# Protein content of cells dissociated from mouse thymus (total lysate) [1-393 of 3537]

Mouse thymuses were mechanically dissociated into single cells, which were lysed whole and analysed by label-free mass spectrometry. The thymus is where T cells develop, and most of its cells are developing T cells (thymocytes).

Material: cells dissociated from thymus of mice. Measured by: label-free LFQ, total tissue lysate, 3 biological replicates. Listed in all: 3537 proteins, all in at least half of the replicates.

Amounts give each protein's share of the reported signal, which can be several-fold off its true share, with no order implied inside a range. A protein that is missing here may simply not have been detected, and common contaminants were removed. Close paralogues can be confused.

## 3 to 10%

| gene name | name |
| --- | --- |
| Actg1 | Actin, cytoplasmic 2 |

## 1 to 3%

| symbol | protein |
| --- | --- |
| Hsp90ab1 | Heat shock protein HSP 90-beta |
| Hspa8 | Heat shock cognate 71 kDa protein |
| Myh9 | Myosin-9 |
| Tuba1b | Tubulin alpha-1B chain |
| Tubb4b | Tubulin beta-4B chain |

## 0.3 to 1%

| gene | name |
| --- | --- |
| Aco2 | Aconitate hydratase, mitochondrial |
| Actn4 | Alpha-actinin-4 |
| Anxa2 | Annexin A2 |
| Atp5f1a | ATP synthase F(1) complex subunit alpha, mitochondrial |
| Atp5f1b | ATP synthase F(1) complex catalytic subunit beta, mitochondrial |
| Cfl1 | Cofilin-1 |
| Coro1a | Coronin-1A |
| Eef1a1 | Elongation factor 1-alpha 1 |
| Eef2 | Elongation factor 2 |
| Eno1 | Alpha-enolase |
| Gapdh | Glyceraldehyde-3-phosphate dehydrogenase |
| Hmgb1 | High mobility group protein B1 |
| Hnrnpa2b1 | Heterogeneous nuclear ribonucleoproteins A2/B1 |
| Hnrnpk | Heterogeneous nuclear ribonucleoprotein K |
| Hnrnpu | Heterogeneous nuclear ribonucleoprotein U |
| Hsp90aa1 | Heat shock protein HSP 90-alpha |
| Hspd1 | 60 kDa heat shock protein, mitochondrial |
| Iqgap1 | Ras GTPase-activating-like protein IQGAP1 |
| Lcp1 | Plastin-2 |
| Ldha | L-lactate dehydrogenase A chain |
| Lgals1 | Galectin-1 |
| Mdh1 | Malate dehydrogenase, cytoplasmic |
| Mdh2 | Malate dehydrogenase, mitochondrial |
| Msn | Moesin |
| Ncl | Nucleolin |
| Nme2 | Nucleoside diphosphate kinase B |
| Pdia3 | Protein disulfide-isomerase A3 |
| Pfn1 | Profilin-1 |
| Pgk1 | Phosphoglycerate kinase 1 |
| Pkm | Pyruvate kinase PKM |
| Ppia | Peptidyl-prolyl cis-trans isomerase A |
| Prdx1 | Peroxiredoxin-1 |
| Ptma | Prothymosin alpha |
| Ptprc | Receptor-type tyrosine-protein phosphatase C |
| Ran | GTP-binding nuclear protein Ran |
| Rps3 | Small ribosomal subunit protein uS3 |
| Slc25a5 | ADP/ATP translocase 2 |
| Stip1 | Stress-induced-phosphoprotein 1 |
| Tkt | Transketolase |
| Tln1 | Talin-1 |
| Tubb5 | Tubulin beta-5 chain |
| Uba1 | Ubiquitin-like modifier-activating enzyme 1 |
| Vcp | Transitional endoplasmic reticulum ATPase |
| Ywhae | 14-3-3 protein epsilon |
| Ywhaz | 14-3-3 protein zeta/delta |

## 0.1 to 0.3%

| gene name | description |
| --- | --- |
| Acaa2 | 3-ketoacyl-CoA thiolase, mitochondrial |
| Actc1 | Actin, alpha cardiac muscle 1 |
| Actn1 | Alpha-actinin-1 |
| Actr3 | Actin-related protein 3 |
| Ada | Adenosine deaminase |
| Ahcy | Adenosylhomocysteinase |
| Akr1b1 | Aldo-keto reductase family 1 member B1 |
| Aldoa | Fructose-bisphosphate aldolase A |
| Anp32a | Acidic leucine-rich nuclear phosphoprotein 32 family member A |
| Anp32b | Acidic leucine-rich nuclear phosphoprotein 32 family member B |
| Anxa5 | Annexin A5 |
| Anxa6 | Annexin A6 |
| Arhgap45 | Rho GTPase-activating protein 45 |
| Arhgdia | Rho GDP-dissociation inhibitor 1 |
| Arhgdib | Rho GDP-dissociation inhibitor 2 |
| Arpc1b | Actin-related protein 2/3 complex subunit 1B |
| Arpc2 | Actin-related protein 2/3 complex subunit 2 |
| Atic | Bifunctional purine biosynthesis protein ATIC |
| Atp1a1 | Sodium/potassium-transporting ATPase subunit alpha-1 |
| Atp5f1c | ATP synthase F(1) complex subunit gamma, mitochondrial |
| Calm3/Calm2/Calm1/… | Calmodulin-3 |
| Calr | Calreticulin |
| Canx | Calnexin |
| Cap1 | Adenylyl cyclase-associated protein 1 |
| Capza1 | F-actin-capping protein subunit alpha-1 |
| Capzb | F-actin-capping protein subunit beta |
| Cct2 | T-complex protein 1 subunit beta |
| Cct3 | T-complex protein 1 subunit gamma |
| Cct4 | T-complex protein 1 subunit delta |
| Cct5 | T-complex protein 1 subunit epsilon |
| Cct6a | T-complex protein 1 subunit zeta |
| Cct7 | T-complex protein 1 subunit eta |
| Cct8 | T-complex protein 1 subunit theta |
| Clic1 | Chloride intracellular channel protein 1 |
| Cltc | Clathrin heavy chain 1 |
| Crip1 | Cysteine-rich protein 1 |
| Dars1 | Aspartate--tRNA ligase, cytoplasmic |
| Ddx39b | Spliceosome RNA helicase Ddx39b |
| Dpysl2 | Dihydropyrimidinase-related protein 2 |
| Eef1g | Elongation factor 1-gamma |
| Eif3a | Eukaryotic translation initiation factor 3 subunit A |
| Eif3b | Eukaryotic translation initiation factor 3 subunit B |
| Eif4a1 | Eukaryotic initiation factor 4A-I |
| Eif5a/Eif5a2 | Eukaryotic translation initiation factor 5A-1 |
| Eprs1 | Bifunctional glutamate/proline--tRNA ligase |
| Ezr | Ezrin |
| Fasn | Fatty acid synthase |
| Fermt3 | Fermitin family homolog 3 |
| Fkbp4 | Peptidyl-prolyl cis-trans isomerase FKBP4 |
| Fkbp5 | Peptidyl-prolyl cis-trans isomerase FKBP5 |
| Flna | Filamin-A |
| Ganab | Neutral alpha-glucosidase AB |
| Gdi2 | Rab GDP dissociation inhibitor beta |
| Got2 | Aspartate aminotransferase, mitochondrial |
| Gpi | Glucose-6-phosphate isomerase |
| Gsn | Gelsolin |
| Gstp1/Gstp2 | Glutathione S-transferase P 1 |
| Hadha | Trifunctional enzyme subunit alpha, mitochondrial |
| Hadhb | Trifunctional enzyme subunit beta, mitochondrial |
| Hba | Hemoglobin subunit alpha |
| Hmgb2 | High mobility group protein B2 |
| Hnrnpa1 | Heterogeneous nuclear ribonucleoprotein A1 |
| Hnrnpa3 | Heterogeneous nuclear ribonucleoprotein A3 |
| Hnrnpc | Heterogeneous nuclear ribonucleoproteins C1/C2 |
| Hnrnpd | Heterogeneous nuclear ribonucleoprotein D0 |
| Hnrnpf | Heterogeneous nuclear ribonucleoprotein F |
| Hnrnpl | Heterogeneous nuclear ribonucleoprotein L |
| Hnrnpm | Heterogeneous nuclear ribonucleoprotein M |
| Hsp90b1 | Endoplasmin |
| Hspa4 | Heat shock 70 kDa protein 4 |
| Hspa5 | Endoplasmic reticulum chaperone BiP |
| Hspa9 | Stress-70 protein, mitochondrial |
| Hspe1 | 10 kDa heat shock protein, mitochondrial |
| Idh2 | Isocitrate dehydrogenase [NADP], mitochondrial |
| Il16 | Pro-interleukin-16 |
| Impdh2 | Inosine-5'-monophosphate dehydrogenase 2 |
| Khsrp | Far upstream element-binding protein 2 |
| Ldhb | L-lactate dehydrogenase B chain |
| Lsp1 | Lymphocyte-specific protein 1 |
| Lta4h | Leukotriene A-4 hydrolase |
| Mcm2 | DNA replication licensing factor MCM2 |
| Mcm3 | DNA replication licensing factor MCM3 |
| Mcm4 | DNA replication licensing factor MCM4 |
| Mcm5 | DNA replication licensing factor MCM5 |
| Mcm6 | DNA replication licensing factor MCM6 |
| Mcm7 | DNA replication licensing factor MCM7 |
| Myl6 | Myosin light polypeptide 6 |
| Nasp | Nuclear autoantigenic sperm protein |
| Npm1 | Nucleophosmin |
| Ogdh | 2-oxoglutarate dehydrogenase complex component E1 |
| P4hb | Protein disulfide-isomerase |
| Pa2g4 | Proliferation-associated protein 2G4 |
| Pabpc1 | Polyadenylate-binding protein 1 |
| Park7 | Parkinson disease protein 7 homolog |
| Pcbp1 | Poly(rC)-binding protein 1 |
| Pcbp2 | Poly(rC)-binding protein 2 |
| Pcna | Proliferating cell nuclear antigen |
| Pebp1 | Phosphatidylethanolamine-binding protein 1 |
| Pgam1 | Phosphoglycerate mutase 1 |
| Phb2 | Prohibitin-2 |
| Phgdh | D-3-phosphoglycerate dehydrogenase |
| Ppp2r1a | Serine/threonine-protein phosphatase 2A 65 kDa regulatory subunit A alpha isoform |
| Prdx2 | Peroxiredoxin-2 |
| Prdx6 | Peroxiredoxin-6 |
| Prep | Prolyl endopeptidase |
| Prps1 | Ribose-phosphate pyrophosphokinase 1 |
| Psap | Prosaposin |
| Psma1 | Proteasome subunit alpha type-1 |
| Psma7 | Proteasome subunit alpha type-7 |
| Psme1 | Proteasome activator complex subunit 1 |
| Rack1 | Small ribosomal subunit protein RACK1 |
| Rhoa | Transforming protein RhoA |
| Rpl12 | Large ribosomal subunit protein uL11 |
| Rpl13 | Large ribosomal subunit protein eL13 |
| Rpl17 | Large ribosomal subunit protein uL22 |
| Rpl23 | Large ribosomal subunit protein uL14 |
| Rpl27 | Large ribosomal subunit protein eL27 |
| Rpl3 | Large ribosomal subunit protein uL3 |
| Rpl30 | Large ribosomal subunit protein eL30 |
| Rpl4 | Large ribosomal subunit protein uL4 |
| Rpl5 | Large ribosomal subunit protein uL18 |
| Rpl6 | Large ribosomal subunit protein eL6 |
| Rpl7 | Large ribosomal subunit protein uL30 |
| Rpl7a | Large ribosomal subunit protein eL8 |
| Rplp0 | Large ribosomal subunit protein uL10 |
| Rps10 | Small ribosomal subunit protein eS10 |
| Rps11 | Small ribosomal subunit protein uS17 |
| Rps12 | Small ribosomal subunit protein eS12 |
| Rps15a | Small ribosomal subunit protein uS8 |
| Rps16 | Small ribosomal subunit protein uS9 |
| Rps18 | Small ribosomal subunit protein uS13 |
| Rps19 | Small ribosomal subunit protein eS19 |
| Rps2 | Small ribosomal subunit protein uS5 |
| Rps27a/Ubb/Ubc | Ubiquitin-ribosomal protein eS31 fusion protein |
| Rps3a | Small ribosomal subunit protein eS1 |
| Rps4x | Small ribosomal subunit protein eS4 |
| Rps6 | Small ribosomal subunit protein eS6 |
| Rps8 | Small ribosomal subunit protein eS8 |
| Rps9 | Small ribosomal subunit protein uS4 |
| Rpsa | Small ribosomal subunit protein uS2 |
| Sdha | Succinate dehydrogenase [ubiquinone] flavoprotein subunit, mitochondrial |
| Septin1 | Septin-1 |
| Serbp1 | SERPINE1 mRNA-binding protein 1 |
| Set | Protein SET |
| Sh3bgrl3 | SH3 domain-binding glutamic acid-rich-like protein 3 |
| Sod1 | Superoxide dismutase [Cu-Zn] |
| Stmn1 | Stathmin |
| Syncrip | Heterogeneous nuclear ribonucleoprotein Q |
| Taldo1 | Transaldolase |
| Tcp1 | T-complex protein 1 subunit alpha |
| Thy1 | Thy-1 membrane glycoprotein |
| Tpi1 | Triosephosphate isomerase |
| Tpm3 | Tropomyosin alpha-3 chain |
| Tpt1 | Translationally-controlled tumor protein |
| Trim28 | Transcription intermediary factor 1-beta |
| Tubb2a/Tubb2b | Tubulin beta-2A chain |
| Tufm | Elongation factor Tu, mitochondrial |
| Txn | Thioredoxin |
| Uba2 | SUMO-activating enzyme subunit 2 |
| Uqcrc1 | Cytochrome b-c1 complex subunit 1, mitochondrial |
| Uqcrc2 | Cytochrome b-c1 complex subunit 2, mitochondrial |
| Vars1 | Valine--tRNA ligase |
| Vdac1 | Non-selective voltage-gated ion channel VDAC1 |
| Vdac2 | Non-selective voltage-gated ion channel VDAC2 |
| Wdr1 | WD repeat-containing protein 1 |
| Ywhab | 14-3-3 protein beta/alpha |

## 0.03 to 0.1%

| gene | description |
| --- | --- |
| Acat1 | Acetyl-CoA acetyltransferase, mitochondrial |
| Acly | ATP-citrate synthase |
| Acot7 | Cytosolic acyl coenzyme A thioester hydrolase |
| Actr2 | Actin-related protein 2 |
| Adh5 | Alcohol dehydrogenase class-3 |
| Adsl | Adenylosuccinate lyase |
| Ahsa1 | Activator of 90 kDa heat shock protein ATPase homolog 1 |
| Aldh2 | Aldehyde dehydrogenase, mitochondrial |
| Aldh9a1 | 4-trimethylaminobutyraldehyde dehydrogenase |
| Anp32e | Acidic leucine-rich nuclear phosphoprotein 32 family member E |
| Anxa11 | Annexin A11 |
| Arhgef1 | Rho guanine nucleotide exchange factor 1 |
| Atp5f1d | ATP synthase F(1) complex subunit delta, mitochondrial |
| Atp5pd | ATP synthase peripheral stalk subunit d, mitochondrial |
| Atp5po | ATP synthase peripheral stalk subunit OSCP, mitochondrial |
| Blmh | Bleomycin hydrolase |
| Cacybp | Calcyclin-binding protein |
| Cad | Multifunctional protein CAD |
| Camk4 | Calcium/calmodulin-dependent protein kinase type IV |
| Cand1 | Cullin-associated NEDD8-dissociated protein 1 |
| Capza2 | F-actin-capping protein subunit alpha-2 |
| Cbl | E3 ubiquitin-protein ligase CBL |
| Cbr1 | Carbonyl reductase [NADPH] 1 |
| Cmpk1 | UMP-CMP kinase |
| Cnbp | CCHC-type zinc finger nucleic acid binding protein |
| Copa | Coatomer subunit alpha |
| Cotl1 | Coactosin-like protein |
| Cox4i1 | Cytochrome c oxidase subunit 4 isoform 1, mitochondrial |
| Cox5a | Cytochrome c oxidase subunit 5A, mitochondrial |
| Cs | Citrate synthase, mitochondrial |
| Cse1l | Exportin-2 |
| Csrp1 | Cysteine and glycine-rich protein 1 |
| Cyb5a | Cytochrome b5 |
| Dbi | Acyl-CoA-binding protein |
| Ddx3x/D1Pas1 | ATP-dependent RNA helicase DDX3X |
| Ddx5 | Probable ATP-dependent RNA helicase DDX5 |
| Dhx15 | ATP-dependent RNA helicase DHX15 |
| Dync1h1 | Cytoplasmic dynein 1 heavy chain 1 |
| Eef1b | Elongation factor 1-beta |
| Eef1d | Elongation factor 1-delta |
| Eif3d | Eukaryotic translation initiation factor 3 subunit D |
| Eif4a3 | Eukaryotic initiation factor 4A-III |
| Eif4g1 | Eukaryotic translation initiation factor 4 gamma 1 |
| Eif4h | Eukaryotic translation initiation factor 4H |
| Etfa | Electron transfer flavoprotein subunit alpha, mitochondrial |
| Fabp5 | Fatty acid-binding protein 5 |
| Fkbp1a | Peptidyl-prolyl cis-trans isomerase FKBP1A |
| Fmnl1 | Formin-like protein 1 |
| Ftl1 | Ferritin light chain 1 |
| Fubp1 | Far upstream element-binding protein 1 |
| Gmfg | Glia maturation factor gamma |
| Gmps | GMP synthase [glutamine-hydrolyzing] |
| Gnai2 | Guanine nucleotide-binding protein G(i) subunit alpha-2 |
| Gnb1 | Guanine nucleotide-binding protein G(I)/G(S)/G(T) subunit beta-1 |
| H2ac12/H2aj/H2ac15/… | Histone H2A type 1-H |
| Hbb-b1 | Hemoglobin subunit beta-1 |
| Hcls1 | Hematopoietic lineage cell-specific protein |
| Hdgf | Hepatoma-derived growth factor |
| Hint1 | Adenosine 5'-monophosphoramidase HINT1 |
| Hist1h2bp/H2bc12/H2bc4/… | Histone H2B type 1-P |
| Hk1 | Hexokinase-1 |
| Hnrnpa0 | Heterogeneous nuclear ribonucleoprotein A0 |
| Hnrnpab | Heterogeneous nuclear ribonucleoprotein A/B |
| Hnrnph1 | Heterogeneous nuclear ribonucleoprotein H |
| Hnrnpul2 | Heterogeneous nuclear ribonucleoprotein U-like protein 2 |
| Hprt1 | Hypoxanthine-guanine phosphoribosyltransferase |
| Hsph1 | Heat shock protein 105 kDa |
| Ipo5 | Importin-5 |
| Itgal | Integrin alpha-L |
| Itgb2 | Integrin beta-2 |
| Kars1 | Lysine--tRNA ligase |
| Kpnb1 | Importin subunit beta-1 |
| Lig1 | DNA ligase 1 |
| Lrpprc | Leucine-rich PPR motif-containing protein, mitochondrial |
| Luc7l2 | Putative RNA-binding protein Luc7-like 2 |
| Mif | Macrophage migration inhibitory factor |
| Msh2 | DNA mismatch repair protein Msh2 |
| Msh6 | DNA mismatch repair protein Msh6 |
| Mthfd1 | C-1-tetrahydrofolate synthase, cytoplasmic |
| Myl12b | Myosin regulatory light chain 12B |
| Naca | Nascent polypeptide-associated complex subunit alpha |
| Nap1l1 | Nucleosome assembly protein 1-like 1 |
| Nap1l4 | Nucleosome assembly protein 1-like 4 |
| Ndufs1 | NADH-ubiquinone oxidoreductase 75 kDa subunit, mitochondrial |
| Nme1 | Nucleoside diphosphate kinase A |
| Npepps | Puromycin-sensitive aminopeptidase |
| Nsfl1c | NSFL1 cofactor p47 |
| Nudc | Nuclear migration protein nudC |
| Otub1 | Ubiquitin thioesterase OTUB1 |
| Pafah1b1 | Platelet-activating factor acetylhydrolase IB subunit beta |
| Pak2 | Serine/threonine-protein kinase PAK 2 |
| Pdcd6ip | Programmed cell death 6-interacting protein |
| Pdha1 | Pyruvate dehydrogenase E1 component subunit alpha, somatic form, mitochondrial |
| Pdhb | Pyruvate dehydrogenase E1 component subunit beta, mitochondrial |
| Pdia4 | Protein disulfide-isomerase A4 |
| Pdlim1 | PDZ and LIM domain protein 1 |
| Pfas | Phosphoribosylformylglycinamidine synthase |
| Pgd | 6-phosphogluconate dehydrogenase, decarboxylating |
| Phb1 | Prohibitin 1 |
| Pnp | Purine nucleoside phosphorylase |
| Ppa1 | Inorganic pyrophosphatase |
| Ppid | Peptidyl-prolyl cis-trans isomerase D |
| Ppm1g | Protein phosphatase 1G |
| Ppp1ca | Serine/threonine-protein phosphatase PP1-alpha catalytic subunit |
| Ppp2ca | Serine/threonine-protein phosphatase 2A catalytic subunit alpha isoform |
| Prkar1a | cAMP-dependent protein kinase type I-alpha regulatory subunit |
| Prmt1 | Protein arginine N-methyltransferase 1 |
| Psma3 | Proteasome subunit alpha type-3 |
| Psma4 | Proteasome subunit alpha type-4 |
| Psma5 | Proteasome subunit alpha type-5 |
| Psma6 | Proteasome subunit alpha type-6 |
| Psmb1 | Proteasome subunit beta type-1 |
| Psmb3 | Proteasome subunit beta type-3 |
| Psmb8 | Proteasome subunit beta type-8 |
| Psmc2 | 26S proteasome regulatory subunit 7 |
| Psmc5 | 26S proteasome regulatory subunit 8 |
| Psmc6 | 26S proteasome regulatory subunit 10B |
| Psmd11 | 26S proteasome non-ATPase regulatory subunit 11 |
| Psmd13 | 26S proteasome non-ATPase regulatory subunit 13 |
| Psmd2 | 26S proteasome non-ATPase regulatory subunit 2 |
| Psmd3 | 26S proteasome non-ATPase regulatory subunit 3 |
| Ptbp1 | Polypyrimidine tract-binding protein 1 |
| Ptges3 | Prostaglandin E synthase 3 |
| Ptms | Parathymosin |
| Qars1 | Glutamine--tRNA ligase |
| Rac1 | Ras-related C3 botulinum toxin substrate 1 |
| Ranbp1 | Ran-specific GTPase-activating protein |
| Rap1b | Ras-related protein Rap-1b |
| Rbbp7 | Histone-binding protein RBBP7 |
| Rhog | Rho-related GTP-binding protein RhoG |
| Rpa1 | Replication protein A 70 kDa DNA-binding subunit |
| Rpl10a | Large ribosomal subunit protein uL1 |
| Rpl11 | Large ribosomal subunit protein uL5 |
| Rpl13a | Large ribosomal subunit protein uL13 |
| Rpl14 | Large ribosomal subunit protein eL14 |
| Rpl15 | Large ribosomal subunit protein eL15 |
| Rpl18 | Large ribosomal subunit protein eL18 |
| Rpl18a | Large ribosomal subunit protein eL20 |
| Rpl19 | Large ribosomal subunit protein eL19 |
| Rpl22 | Large ribosomal subunit protein eL22 |
| Rpl23a | Large ribosomal subunit protein uL23 |
| Rpl27a | Large ribosomal subunit protein uL15 |
| Rpl32 | Large ribosomal subunit protein eL32 |
| Rpl8 | Large ribosomal subunit protein uL2 |
| Rpl9 | Large ribosomal subunit protein uL6 |
| Rplp2 | Large ribosomal subunit protein P2 |
| Rpn1 | Dolichyl-diphosphooligosaccharide--protein glycosyltransferase subunit 1 |
| Rps13 | Small ribosomal subunit protein uS15 |
| Rps14 | Small ribosomal subunit protein uS11 |
| Rps21 | Small ribosomal subunit protein eS21 |
| Rps25 | Small ribosomal subunit protein eS25 |
| Rps5 | Small ribosomal subunit protein uS7 |
| Rrm1 | Ribonucleoside-diphosphate reductase large subunit |
| Sae1 | SUMO-activating enzyme subunit 1 |
| Septin9 | Septin-9 |
| Shmt2 | Serine hydroxymethyltransferase, mitochondrial |
| Slc25a3 | Solute carrier family 25 member 3 |
| Snd1 | Staphylococcal nuclease domain-containing protein 1 |
| Ssb | Lupus La protein homolog |
| St13 | Hsc70-interacting protein |
| Stat5b | Signal transducer and activator of transcription 5B |
| Stk4 | Serine/threonine-protein kinase 4 |
| Strap | Serine-threonine kinase receptor-associated protein |
| Tagln2 | Transgelin-2 |
| Tardbp | TAR DNA-binding protein 43 |
| Themis | Protein THEMIS |
| Tpp2 | Tripeptidyl-peptidase 2 |
| Ttll12 | Tubulin--tyrosine ligase-like protein 12 |
| Ube2l3 | Ubiquitin-conjugating enzyme E2 L3 |
| Ube2n | Ubiquitin-conjugating enzyme E2 N |
| Uggt1 | UDP-glucose:glycoprotein glucosyltransferase 1 |
| Usp48 | Ubiquitin carboxyl-terminal hydrolase 48 |
| Usp7 | Ubiquitin carboxyl-terminal hydrolase 7 |
| Vdac3 | Non-selective voltage-gated ion channel VDAC3 |
| Ywhah | 14-3-3 protein eta |
| Ywhaq | 14-3-3 protein theta |

Alongside abundant actin, chaperones and glycolytic enzymes, lymphocyte proteins such as coronin-1A and CD45 (Ptprc) and chromatin or RNA-binding proteins such as prothymosin alpha, HMGB1, nucleolin and several hnRNPs rank high, consistent with lymphoid cells.